transmembrane protein 119 (XP_003359182.2) in Sus scrofa

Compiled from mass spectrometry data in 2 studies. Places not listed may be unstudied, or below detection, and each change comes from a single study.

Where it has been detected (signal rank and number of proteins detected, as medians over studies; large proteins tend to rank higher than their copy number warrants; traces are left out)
- mandibular alveolar bone; #270 of 400 (1 study)
- maxillary alveolar bone; #290 of 430 (1 study)

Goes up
- differentiated vs proliferating, DMD — satellite cells isolated from skeletal muscle of 3-day-old pigs and expanded in culture — quantified only in DMD differentiated (n=4)